== CL 78:4 ==

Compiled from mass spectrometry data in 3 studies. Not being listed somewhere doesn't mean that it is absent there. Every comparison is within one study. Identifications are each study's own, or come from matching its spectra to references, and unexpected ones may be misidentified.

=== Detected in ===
kidney (Mus musculus)	2 studies
sciatic nerve (Mus musculus)	2 studies
retina (Mus musculus)	1 study
blood plasma (Mus musculus)	1 study